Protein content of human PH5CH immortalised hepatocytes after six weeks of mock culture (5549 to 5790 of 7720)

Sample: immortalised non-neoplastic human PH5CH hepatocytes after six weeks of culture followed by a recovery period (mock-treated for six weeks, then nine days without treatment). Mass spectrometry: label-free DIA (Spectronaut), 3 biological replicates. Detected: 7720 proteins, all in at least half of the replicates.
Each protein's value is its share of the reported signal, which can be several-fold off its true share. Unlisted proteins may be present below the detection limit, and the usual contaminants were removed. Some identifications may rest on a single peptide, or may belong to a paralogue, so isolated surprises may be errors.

CEMIP: 8.7 ppm; LYRM4: 8.7 ppm; HPSE: 8.7 ppm; ENO3: 8.7 ppm; EVI5: 8.6 ppm; HMGCR: 8.6 ppm; AP3S2: 8.6 ppm; MAK16: 8.6 ppm; NAA20: 8.6 ppm; RBM15B: 8.6 ppm; FARP2: 8.6 ppm; MYO5A: 8.6 ppm; IPO11: 8.6 ppm; FUCA2: 8.6 ppm; PDGFRB: 8.6 ppm; ASCC1: 8.6 ppm; OTUD7B: 8.6 ppm; NCAPH2: 8.6 ppm; REC8: 8.6 ppm; CAPN7: 8.6 ppm; YEATS4: 8.6 ppm; CARMIL1: 8.6 ppm; C3orf33: 8.6 ppm; PRPSAP2: 8.6 ppm; MBLAC2: 8.6 ppm; NR2C2: 8.6 ppm; MRPS12: 8.6 ppm; MCEE: 8.6 ppm.
PXK: 8.6 ppm; APEX2: 8.6 ppm; KIF5C: 8.6 ppm; CIR1: 8.6 ppm; METTL8: 8.6 ppm; PLSCR1: 8.6 ppm; EPM2A: 8.6 ppm; NAXD: 8.6 ppm; TNFRSF21: 8.6 ppm; CAMSAP1: 8.6 ppm; SNED1: 8.5 ppm; NABP1: 8.5 ppm; TAF12: 8.5 ppm; PPP2R5A: 8.5 ppm; BUB1B: 8.5 ppm; VPS41: 8.5 ppm; AHDC1: 8.5 ppm; ERF: 8.5 ppm; HIRA: 8.5 ppm; TCEAL3: 8.5 ppm; NGLY1: 8.5 ppm; ALKBH1: 8.5 ppm; CDH6: 8.5 ppm; PPP6R2: 8.5 ppm; RNF146: 8.5 ppm; MAOA: 8.5 ppm; PXMP2: 8.5 ppm; FBXO30: 8.5 ppm.
COQ5: 8.5 ppm; PKD2: 8.5 ppm; CHPF2: 8.5 ppm; CNOT10: 8.5 ppm; FIBP: 8.5 ppm; PLCB4: 8.4 ppm; AGA: 8.4 ppm; NOP9: 8.4 ppm; TEFM: 8.4 ppm; OPLAH: 8.4 ppm; TSEN15: 8.4 ppm; CENPS: 8.4 ppm; POLR3E: 8.4 ppm; NIBAN1: 8.4 ppm; CAMKMT: 8.4 ppm; USP37: 8.4 ppm; GFER: 8.4 ppm; FAM111A: 8.4 ppm; MLYCD: 8.4 ppm; BANP: 8.4 ppm; RAD54L2: 8.4 ppm; TTL: 8.4 ppm; MRM2: 8.4 ppm; KYAT1: 8.4 ppm; RBIS: 8.4 ppm; MAPK6: 8.4 ppm; GUF1: 8.4 ppm; TCEAL1: 8.4 ppm.
SPON1: 8.4 ppm; LHPP: 8.3 ppm; KMT2A: 8.3 ppm; CD58: 8.3 ppm; IMPA2: 8.3 ppm; PRELID1: 8.3 ppm; SLC38A10: 8.3 ppm; IRAG2: 8.3 ppm; OXR1: 8.3 ppm; PEX19: 8.3 ppm; HSPA1L: 8.3 ppm; TOR3A: 8.3 ppm; SMG7: 8.3 ppm; SLC25A46: 8.3 ppm; RNASET2: 8.3 ppm; USP40: 8.3 ppm; ELF1: 8.3 ppm; SYVN1: 8.2 ppm; RSRC2: 8.2 ppm; IGSF8: 8.2 ppm; RBFA: 8.2 ppm; ANKRD40: 8.2 ppm; HERC2: 8.2 ppm; SLC25A15: 8.2 ppm; EHBP1: 8.2 ppm; VCAN: 8.2 ppm; NIPSNAP3A: 8.2 ppm; NFIB: 8.2 ppm.
ATAD3C: 8.2 ppm; MAP3K11: 8.2 ppm; ITPR3: 8.2 ppm; ARAP3: 8.2 ppm; VARS2: 8.2 ppm; PUS7L: 8.2 ppm; TMEM179B: 8.2 ppm; KIF15: 8.2 ppm; VPS13C: 8.2 ppm; GCC1: 8.2 ppm; PYGO2: 8.2 ppm; MRPL55: 8.2 ppm; BACH1: 8.2 ppm; CYTH1: 8.2 ppm; IFIH1: 8.2 ppm; TBPL1: 8.2 ppm; ACBD5: 8.2 ppm; C12orf57: 8.2 ppm; SNX11: 8.2 ppm; BPTF: 8.1 ppm; PPP3CC: 8.1 ppm; PCBD2: 8.1 ppm; MRPL35: 8.1 ppm; ZNF217: 8.1 ppm; NOL3: 8.1 ppm; CKB: 8.1 ppm; DPH6: 8.1 ppm; ARSB: 8.1 ppm.
AFTPH: 8.1 ppm; PPP1R9B: 8.1 ppm; ASMTL: 8.1 ppm; BOD1: 8.1 ppm; COL10A1: 8.1 ppm; PMF1: 8.1 ppm; FBXO3: 8.1 ppm; SPRY4: 8.1 ppm; ATP11C: 8.1 ppm; FOXJ3: 8.1 ppm; FAM76B: 8.1 ppm; SMIM10L1: 8.1 ppm; ZC3H7A: 8.1 ppm; RMND1: 8.1 ppm; ATP2B2: 8.1 ppm; TBC1D20: 8.1 ppm; PHF19: 8.1 ppm; RANBP10: 8.1 ppm; PRKD2: 8.1 ppm; XRCC3: 8.1 ppm; CLSTN1: 8.1 ppm; FBXO5: 8.1 ppm; OSBPL3: 8 ppm; PHF20L1: 8 ppm; DYRK1A: 8 ppm; RUSC1: 8 ppm; KDM1B: 8 ppm; ACSF2: 8 ppm.
SENP1: 8 ppm; WDR54: 8 ppm; VPS37A: 8 ppm; UNC93B1: 8 ppm; ALAD: 8 ppm; ACADS: 8 ppm; CCNDBP1: 8 ppm; ACYP2: 8 ppm; MCRS1: 8 ppm; ALAS1: 8 ppm; CNRIP1: 8 ppm; PRORP: 8 ppm; MICALL1: 8 ppm; FRMD8: 8 ppm; VLDLR: 8 ppm; ATAD5: 8 ppm; RALBP1: 8 ppm; ARMC5: 8 ppm; C6orf47: 8 ppm; CAAP1: 8 ppm; ZDHHC5: 8 ppm; FBXL20: 8 ppm; ZBTB43: 7.9 ppm; KCTD1: 7.9 ppm; COMMD8: 7.9 ppm; FAM241B: 7.9 ppm; SLMAP: 7.9 ppm; POLB: 7.9 ppm.
ZNF830: 7.9 ppm; CHCHD6: 7.9 ppm; LRP5: 7.9 ppm; COMMD1: 7.9 ppm; OFD1: 7.9 ppm; VMA22: 7.9 ppm; MSL1: 7.9 ppm; ARHGAP31: 7.9 ppm; TWNK: 7.9 ppm; PLCD3: 7.9 ppm; AP1S3: 7.9 ppm; NEK1: 7.9 ppm; OPHN1: 7.9 ppm; LETMD1: 7.9 ppm; KBTBD6: 7.9 ppm; TRIM5: 7.9 ppm; TMEM128: 7.9 ppm; PHF3: 7.8 ppm; SIK3: 7.8 ppm; PISD: 7.8 ppm; KLHL12: 7.8 ppm; CSNK1G3: 7.8 ppm; REL: 7.8 ppm; INPP5B: 7.8 ppm; DTL: 7.8 ppm; TCP11L1: 7.8 ppm; TMEM237: 7.8 ppm; NDRG1: 7.8 ppm.
WDR45B: 7.8 ppm; FERMT3: 7.8 ppm; SIN3B: 7.8 ppm; SLC44A1: 7.8 ppm; ANAPC4: 7.8 ppm; PCF11: 7.8 ppm; TAF5L: 7.8 ppm; TAX1BP1: 7.8 ppm; MED6: 7.8 ppm; ACTR8: 7.8 ppm; TADA1: 7.8 ppm; PRKAB1: 7.8 ppm; ASXL2: 7.8 ppm; CENPV: 7.8 ppm; MRPS35: 7.8 ppm; SLC4A7: 7.8 ppm; RIPK2: 7.7 ppm; MAP4K3: 7.7 ppm.